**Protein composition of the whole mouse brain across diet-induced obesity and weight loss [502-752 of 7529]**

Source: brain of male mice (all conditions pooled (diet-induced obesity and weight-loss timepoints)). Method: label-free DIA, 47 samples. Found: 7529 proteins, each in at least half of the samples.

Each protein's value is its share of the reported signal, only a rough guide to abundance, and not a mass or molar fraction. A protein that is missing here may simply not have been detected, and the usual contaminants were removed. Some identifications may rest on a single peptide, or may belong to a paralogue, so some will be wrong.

rank,symbol,protein,abundance (%)
502,Atp6v1c1,V-type proton ATPase subunit C 1,0.03
503,Ndufb7,NADH dehydrogenase [ubiquinone] 1 beta subcomplex subunit 7,0.03
504,Gpd1l,Glycerol-3-phosphate dehydrogenase 1-like protein,0.03
505,Pcbp1,Poly(rC)-binding protein 1,0.03
506,Dync1h1,Cytoplasmic dynein 1 heavy chain 1,0.03
507,Rap1a,Ras-related protein Rap-1A,0.03
508,Bdh1,"D-beta-hydroxybutyrate dehydrogenase, mitochondrial",0.03
509,Rab5c,Ras-related protein Rab-5C,0.03
510,Ncl,Nucleolin,0.03
511,Ndufa7,NADH dehydrogenase [ubiquinone] 1 alpha subcomplex subunit 7,0.03
512,Aqp4,Aquaporin-4,0.03
513,H2az1/H2az2,Histone H2A.Z,0.03
514,Slc8a2,Sodium/calcium exchanger 2,0.03
515,Cyb5b,Cytochrome b5 type B,0.03
516,Arl8a,ADP-ribosylation factor-like protein 8A,0.029
517,Synj1,Synaptojanin-1,0.029
518,Aldh1a2,Retinal dehydrogenase 2,0.029
519,Etfa,"Electron transfer flavoprotein subunit alpha, mitochondrial",0.029
520,Psmb6,Proteasome subunit beta type-6,0.029
521,Npepps,Puromycin-sensitive aminopeptidase,0.029
522,Nckap1,Nck-associated protein 1,0.029
523,Ndufb6,NADH dehydrogenase [ubiquinone] 1 beta subcomplex subunit 6,0.029
524,Mmut,"Methylmalonyl-CoA mutase, mitochondrial",0.029
525,Pak1,Serine/threonine-protein kinase PAK 1,0.028
526,Ncan,Neurocan core protein,0.028
527,Actn1,Alpha-actinin-1,0.028
528,Lgi1,Leucine-rich glioma-inactivated protein 1,0.028
529,Rab10,Ras-related protein Rab-10,0.028
530,Rps6ka2,Ribosomal protein S6 kinase alpha-2,0.028
531,Coro1a,Coronin-1A,0.028
532,Atp5if1,"ATPase inhibitor, mitochondrial",0.028
533,Ap3d1,AP-3 complex subunit delta-1,0.028
534,Cct6a,T-complex protein 1 subunit zeta,0.028
535,Map2k1,Dual specificity mitogen-activated protein kinase kinase 1,0.028
536,Mtcl2,Microtubule cross-linking factor 2,0.028
537,Myl6,Myosin light polypeptide 6,0.028
538,Nlgn3,Neuroligin-3,0.028
539,Cttn,Src substrate cortactin,0.028
540,Rhoa,Transforming protein RhoA,0.028
541,Rps8,Small ribosomal subunit protein eS8,0.027
542,Cryab,Alpha-crystallin B chain,0.027
543,Hspa12b,Heat shock 70 kDa protein 12B,0.027
544,Adgrl1,Adhesion G protein-coupled receptor L1,0.027
545,Pabpc1,Polyadenylate-binding protein 1,0.027
546,Dnajc5,DnaJ homolog subfamily C member 5,0.027
547,Sh3bgrl3,SH3 domain-binding glutamic acid-rich-like protein 3,0.027
548,Myl9,Myosin regulatory light polypeptide 9,0.027
549,Rpl6,Large ribosomal subunit protein eL6,0.027
550,Nras,GTPase NRas,0.027
551,Rbmx,"RNA-binding motif protein, X chromosome",0.027
552,Acyp1,Acylphosphatase-1,0.027
553,Actr1a,Alpha-centractin,0.027
554,Ahcy,Adenosylhomocysteinase,0.027
555,Gnas,Guanine nucleotide-binding protein G(s) subunit alpha isoforms short,0.027
556,Slc17a6,Vesicular glutamate transporter 2,0.027
557,Ndufa5,NADH dehydrogenase [ubiquinone] 1 alpha subcomplex subunit 5,0.027
558,Cct2,T-complex protein 1 subunit beta,0.027
559,Slc25a18,Mitochondrial glutamate carrier 2,0.027
560,Ddt,D-dopachrome decarboxylase,0.026
561,Tppp3,Tubulin polymerization-promoting protein family member 3,0.026
562,Skp1,S-phase kinase-associated protein 1,0.026
563,Rph3a,Rabphilin-3A,0.026
564,Bsg,Basigin,0.026
565,Sfxn1,Sideroflexin-1,0.026
566,Chchd3,MICOS complex subunit Mic19,0.026
567,Rps16,Small ribosomal subunit protein uS9,0.026
568,Tpm1,Tropomyosin alpha-1 chain,0.026
569,Cct4,T-complex protein 1 subunit delta,0.026
570,Phyhip,Phytanoyl-CoA hydroxylase-interacting protein,0.026
571,Gpm6b,Neuronal membrane glycoprotein M6-b,0.026
572,Vcan,Versican core protein,0.026
573,Actn2,Alpha-actinin-2,0.026
574,Glo1,Lactoylglutathione lyase,0.026
575,Necap1,Adaptin ear-binding coat-associated protein 1,0.026
576,Pafah1b2,Platelet-activating factor acetylhydrolase IB subunit alpha2,0.026
577,Ctnna2,Catenin alpha-2,0.026
578,Lmna,Prelamin-A/C,0.026
579,Atp2a3,Sarcoplasmic/endoplasmic reticulum calcium ATPase 3,0.026
580,Rpl7a,Large ribosomal subunit protein eL8,0.026
581,Slc2a1,"Solute carrier family 2, facilitated glucose transporter member 1",0.026
582,Atp6v1g2,V-type proton ATPase subunit G 2,0.026
583,Mobp,Myelin-associated oligodendrocyte basic protein,0.026
584,Ndufa8,NADH dehydrogenase [ubiquinone] 1 alpha subcomplex subunit 8,0.026
585,Ehd3,EH domain-containing protein 3,0.025
586,Rpl18,Large ribosomal subunit protein eL18,0.025
587,Fmnl2,Formin-like protein 2,0.025
588,Mpp2,MAGUK p55 subfamily member 2,0.025
589,Pde1b,"Dual specificity calcium/calmodulin-dependent 3',5'-cyclic nucleotide phosphodiesterase 1B",0.025
590,Fkbp1a,Peptidyl-prolyl cis-trans isomerase FKBP1A,0.025
591,Cpne8,Copine-8,0.025
592,Actr1b,Beta-centractin,0.025
593,Lap3,Cytosol aminopeptidase,0.025
594,Ndufb3,NADH dehydrogenase [ubiquinone] 1 beta subcomplex subunit 3,0.025
595,Mtch2,Mitochondrial carrier homolog 2,0.025
596,Hnrnpab,Heterogeneous nuclear ribonucleoprotein A/B,0.025
597,Nap1l1,Nucleosome assembly protein 1-like 1,0.025
598,Ddx17,Probable ATP-dependent RNA helicase DDX17,0.025
599,Psma7,Proteasome subunit alpha type-7,0.025
600,Lmf2,Lipase maturation factor 2,0.025
601,Psmb1,Proteasome subunit beta type-1,0.025
602,Sptb,"Spectrin beta chain, erythrocytic",0.025
603,Naxe,NAD(P)H-hydrate epimerase,0.025
604,Rufy3,Protein RUFY3,0.025
605,Dpysl4,Dihydropyrimidinase-related protein 4,0.025
606,Tst,Thiosulfate sulfurtransferase,0.025
607,Pcmt1,Protein-L-isoaspartate(D-aspartate) O-methyltransferase,0.025
608,Rps3a,Small ribosomal subunit protein eS1,0.025
609,Tcp1,T-complex protein 1 subunit alpha,0.025
610,Sh3glb2,Endophilin-B2,0.025
611,Ptk2b,Protein-tyrosine kinase 2-beta,0.025
612,Sri,Sorcin,0.024
613,Ddx39a,ATP-dependent RNA helicase DDX39A,0.024
614,Ptms,Parathymosin,0.024
615,Uqcr10,Cytochrome b-c1 complex subunit 9,0.024
616,Ppid,Peptidyl-prolyl cis-trans isomerase D,0.024
617,Hsph1,Heat shock protein 105 kDa,0.024
618,Ryr2,Ryanodine receptor 2,0.024
619,Ctbp1,C-terminal-binding protein 1,0.024
620,Pdhx,"Pyruvate dehydrogenase protein X component, mitochondrial",0.024
621,Acaa2,"3-ketoacyl-CoA thiolase, mitochondrial",0.024
622,Cpne6,Copine-6,0.024
623,Dclk1,Serine/threonine-protein kinase DCLK1,0.024
624,Prkcb,Protein kinase C beta type,0.024
625,Ndrg1,Protein NDRG1,0.024
626,Actn4,Alpha-actinin-4,0.024
627,Rps28,Small ribosomal subunit protein eS28,0.024
628,Vps35,Vacuolar protein sorting-associated protein 35,0.024
629,Rps25,Small ribosomal subunit protein eS25,0.024
630,Rab14,Ras-related protein Rab-14,0.024
631,Eif5a,Eukaryotic translation initiation factor 5A-1,0.024
632,Rplp0,Large ribosomal subunit protein uL10,0.024
633,Ppib,Peptidyl-prolyl cis-trans isomerase B,0.023
634,Rps4x,Small ribosomal subunit protein eS4,0.023
635,Mgst3,"Glutathione S-transferase 3, mitochondrial",0.023
636,Syngap1,Ras/Rap GTPase-activating protein SynGAP,0.023
637,Mapk3,Mitogen-activated protein kinase 3,0.023
638,Vapa,Vesicle-associated membrane protein-associated protein A,0.023
639,Hmgb1,High mobility group protein B1,0.023
640,Maob,Amine oxidase [flavin-containing] B,0.023
641,Oxr1,Oxidation resistance protein 1,0.023
642,Gnaz,Guanine nucleotide-binding protein G(z) subunit alpha,0.023
643,Rps9,Small ribosomal subunit protein uS4,0.023
644,Ndufa6,NADH dehydrogenase [ubiquinone] 1 alpha subcomplex subunit 6,0.023
645,Copa,Coatomer subunit alpha,0.023
646,Aldh1l1,Cytosolic 10-formyltetrahydrofolate dehydrogenase,0.023
647,Lxn,Latexin,0.023
648,Rpl3,Large ribosomal subunit protein uL3,0.023
649,Syt2,Synaptotagmin-2,0.023
650,Lancl2,LanC-like protein 2,0.023
651,Ppp1r1b,Protein phosphatase 1 regulatory subunit 1B,0.023
652,Slc32a1,Vesicular inhibitory amino acid transporter,0.023
653,Dnajc6,Auxilin,0.023
654,Grhpr,Glyoxylate reductase/hydroxypyruvate reductase,0.023
655,Mapre1,Microtubule-associated protein RP/EB family member 1,0.023
656,Cadps2,Calcium-dependent secretion activator 2,0.023
657,Gng4,Guanine nucleotide-binding protein G(I)/G(S)/G(O) subunit gamma-4,0.023
658,Gatd3,"Glutamine amidotransferase-like class 1 domain-containing protein 3, mitochondrial",0.023
659,Hapln2,Hyaluronan and proteoglycan link protein 2,0.022
660,Atp8a1,Phospholipid-transporting ATPase IA,0.022
661,Iars2,"Isoleucine--tRNA ligase, mitochondrial",0.022
662,Vat1,Synaptic vesicle membrane protein VAT-1 homolog,0.022
663,Acly,ATP-citrate synthase,0.022
664,Diras2,GTP-binding protein Di-Ras2,0.022
665,H2ac21,Histone H2A type 2-B,0.022
666,Cct7,T-complex protein 1 subunit eta,0.022
667,Idh2,"Isocitrate dehydrogenase [NADP], mitochondrial",0.022
668,Nars1,"Asparagine--tRNA ligase, cytoplasmic",0.022
669,Ahcyl2,Putative adenosylhomocysteinase 3,0.022
670,Mtpn,Myotrophin,0.022
671,Atp6v0c,V-type proton ATPase 16 kDa proteolipid subunit c,0.022
672,Kpnb1,Importin subunit beta-1,0.022
673,Ivd,"Isovaleryl-CoA dehydrogenase, mitochondrial",0.022
674,Myh11,Myosin-11,0.022
675,Ppme1,Protein phosphatase methylesterase 1,0.022
676,Letm1,Mitochondrial proton/calcium exchanger protein,0.022
677,Ganab,Neutral alpha-glucosidase AB,0.022
678,Arf5,ADP-ribosylation factor 5,0.022
679,Prrt2,Proline-rich transmembrane protein 2,0.022
680,Homer1,Homer protein homolog 1,0.022
681,Atp2a1,Sarcoplasmic/endoplasmic reticulum calcium ATPase 1,0.022
682,Cntnap1,Contactin-associated protein 1,0.022
683,Ncam2,Neural cell adhesion molecule 2,0.022
684,Rdx,Radixin,0.022
685,Samm50,Sorting and assembly machinery component 50 homolog,0.022
686,Cotl1,Coactosin-like protein,0.022
687,Tmem65,Transmembrane protein 65,0.022
688,Fis1,Mitochondrial fission 1 protein,0.022
689,Dctn2,Dynactin subunit 2,0.022
690,Swap70,Switch-associated protein 70,0.022
691,Rpl23a,Large ribosomal subunit protein uL23,0.021
692,Acadl,"Long-chain specific acyl-CoA dehydrogenase, mitochondrial",0.021
693,Cox7c,"Cytochrome c oxidase subunit 7C, mitochondrial",0.021
694,Cap1,Adenylyl cyclase-associated protein 1,0.021
695,Gria4,Glutamate receptor 4,0.021
696,Mapre3,Microtubule-associated protein RP/EB family member 3,0.021
697,Pfkl,"ATP-dependent 6-phosphofructokinase, liver type",0.021
698,Cmpk1,UMP-CMP kinase,0.021
699,Psma6,Proteasome subunit alpha type-6,0.021
700,Dynlrb1,Dynein light chain roadblock-type 1,0.021
701,Eif4h,Eukaryotic translation initiation factor 4H,0.021
702,Cndp2,Cytosolic non-specific dipeptidase,0.021
703,Gja1,Gap junction alpha-1 protein,0.021
704,Myl12b,Myosin regulatory light chain 12B,0.021
705,Gmfb,Glia maturation factor beta,0.021
706,Psma1,Proteasome subunit alpha type-1,0.021
707,Echs1,"Enoyl-CoA hydratase, mitochondrial",0.021
708,Agk,"Acylglycerol kinase, mitochondrial",0.021
709,Ap1b1,AP-1 complex subunit beta-1,0.021
710,Gdap1,Ganglioside-induced differentiation-associated protein 1,0.021
711,Ppp1r7,Protein phosphatase 1 regulatory subunit 7,0.021
712,Cdc42,Cell division control protein 42 homolog,0.021
713,Ppp1cc,Serine/threonine-protein phosphatase PP1-gamma catalytic subunit,0.021
714,Map4,Microtubule-associated protein 4,0.021
715,Rps2,Small ribosomal subunit protein uS5,0.021
716,Srsf1,Serine/arginine-rich splicing factor 1,0.021
717,Lmnb2,Lamin-B2,0.021
718,Rpl15,Large ribosomal subunit protein eL15,0.021
719,Mtnd1,NADH-ubiquinone oxidoreductase chain 1,0.021
720,Ola1,Obg-like ATPase 1,0.021
721,Decr1,"2,4-dienoyl-CoA reductase [(3E)-enoyl-CoA-producing], mitochondrial",0.021
722,Add3,Gamma-adducin,0.021
723,Eif4a2,Eukaryotic initiation factor 4A-II,0.02
724,Nrcam,Neuronal cell adhesion molecule,0.02
725,Sumo3,Small ubiquitin-related modifier 3,0.02
726,Aldh1a1,Aldehyde dehydrogenase 1A1,0.02
727,Plpp3,Phospholipid phosphatase 3,0.02
728,Acsl6,Long-chain-fatty-acid--CoA ligase 6,0.02
729,Dmtn,Dematin,0.02
730,Myh8,Myosin-8,0.02
731,Cops4,COP9 signalosome complex subunit 4,0.02
732,Ddx3x,ATP-dependent RNA helicase DDX3X,0.02
733,Ahsa1,Activator of 90 kDa heat shock protein ATPase homolog 1,0.02
734,Slc4a8,Electroneutral sodium bicarbonate exchanger 1,0.02
735,Pllp,Plasmolipin,0.02
736,Rpl22,Large ribosomal subunit protein eL22,0.02
737,Ranbp1,Ran-specific GTPase-activating protein,0.02
738,Dpysl5,Dihydropyrimidinase-related protein 5,0.02
739,Kif2a,Kinesin-like protein KIF2A,0.02
740,Ppm1h,Protein phosphatase 1H,0.02
741,Myef2,Myelin expression factor 2,0.02
742,Dlg2,Disks large homolog 2,0.02
743,Slc12a2,Solute carrier family 12 member 2,0.02
744,Pgm2l1,"Glucose 1,6-bisphosphate synthase",0.02
745,Wdr7,WD repeat-containing protein 7,0.02
746,Vat1l,Synaptic vesicle membrane protein VAT-1 homolog-like,0.02
747,Rpl27,Large ribosomal subunit protein eL27,0.02
748,Nsfl1c,NSFL1 cofactor p47,0.02
749,Hras,GTPase HRas,0.02
750,Khsrp,Far upstream element-binding protein 2,0.02
751,Epb41l1,Band 4.1-like protein 1,0.019
752,Palm,Paralemmin-1,0.019